== Rattus norvegicus Papola (Poly(A) polymerase) ==

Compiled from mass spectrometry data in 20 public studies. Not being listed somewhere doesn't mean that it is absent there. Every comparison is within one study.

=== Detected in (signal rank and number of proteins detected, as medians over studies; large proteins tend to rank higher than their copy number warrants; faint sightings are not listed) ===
PC12 cells | no. 930 of 3900 (1 study)
Sertoli cells | no. 1200 of 4400 (1 study)
INS-1E cells | no. 2200 of 10000 (1 study)
heart primordium | no. 2000 of 7200 (1 study)
primitive heart tube | no. 2200 of 7100 (1 study)
spermatocytes | no. 1800 of 4300 (1 study)
thymus | no. 1900 of 3800 (1 study)
spermatids | no. 2300 of 4200 (1 study)
R28 cells | no. 2300 of 4200 (1 study)
RCS cells | no. 2100 of 3400 (1 study)
neurointermediate lobe of pituitary | no. 3200 of 7400 (2 studies)
kidney | no. 3300 of 7600 (2 studies, 2800 to 3700)
astrocytes | no. 2400 of 3700 (1 study)
testis | no. 3100 of 5600 (1 study)
NR8383 cells | no. 3700 of 6000 (1 study)
INS-1 cells | no. 3500 of 5000 (1 study)
right atrium | no. 3700 of 5700 (1 study)
cultured neuronal cells | no. 3900 of 6300 (1 study)
bone marrow mesenchymal stromal cells | no. 4300 of 7300 (1 study)
left atrium | no. 3800 of 5600 (1 study)
heart | no. 4400 of 6700 (1 study)

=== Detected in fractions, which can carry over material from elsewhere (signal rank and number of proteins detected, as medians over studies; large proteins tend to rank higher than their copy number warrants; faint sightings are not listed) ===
kidney, mitochondria | no. 200 of 810 (1 study)
INS-1E cells, cytoplasm | no. 1200 of 6800 (1 study)

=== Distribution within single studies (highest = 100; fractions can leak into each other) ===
fractions of INS-1E cells: cytoplasm 100, whole 41, membranes 12, nucleus 5

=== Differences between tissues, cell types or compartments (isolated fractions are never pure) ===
cytoplasm vs total lysate, in Rattus norvegicus INS-1E cells: 1.8x higher (n=3)
membrane fraction vs total lysate, in Rattus norvegicus INS-1E cells: 4.2x lower (n=3)
nucleus vs total lysate, in Rattus norvegicus INS-1E cells: 8.8x lower (n=3)